# Polar metabolites in cardiac blood plasma of high-fat-fed male C57BL/6J mice

Blood was drawn by cardiac puncture from male C57BL/6J mice after 12 weeks on a 60%-fat diet and a 2-hour fast, and the plasma was profiled by HILIC LC-MS in negative mode. Cardiac blood represents the systemic circulation, after gut-derived compounds have passed through the liver. C57BL/6J mice develop obesity and insulin resistance on this diet.

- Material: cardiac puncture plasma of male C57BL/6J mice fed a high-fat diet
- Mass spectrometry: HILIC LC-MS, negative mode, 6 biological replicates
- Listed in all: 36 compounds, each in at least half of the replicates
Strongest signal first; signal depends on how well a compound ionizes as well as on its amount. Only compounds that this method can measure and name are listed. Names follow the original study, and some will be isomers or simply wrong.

- Lactic acid
- 3-Methyl-2-oxovaleric acid or 4-Methyl-2-oxovaleric acid
- Hydroxybutyric acid or Hydroxyisobutyric acid
- Uracil
- 2-Oxoisovaleric acid
- 2-Hydroxyglutaric acid
- Erythronic acid or Threonic acid
- Taurodeoxycholic acid or Taurochenodeoxycholic acid
- 2-Oxoglutaric acid
- Citric acid or Isocitric acid
- Sucrose or Lactose or Trehalose
- Hexose
- Quinolinic acid
- Adipic acid or Methylglutaric acid
- Cytidine
- Homovanillic acid
- Pseudouridine
- Aspartic acid
- Uridine
- Inositol
- Sorbitol
- Fumaric acid or Maleic acid
- Pantothenic acid
- Succinic acid
- N-Acetylglutamic acid
- 2-Hydroxy-3-methylvaleric acid or Hydroxyisocaproic acid
- Adenine
- Adonitol or Arabitol
- Thymine
- Indolelactic acid
- Glutamic acid
- 4-Hydroxybenzaldehyde
- 2-Aminobutyric acid
- Sebacic acid
- Malonic acid
- Suberic acid

Lactate gives by far the strongest signal, followed by a branched-chain keto acid (ketoisocaproate or keto-methylvalerate) and hydroxybutyrate, with uracil and ketoisovalerate next. Ranks reflect ionization in negative mode as well as abundance, which is why hexoses sit relatively low.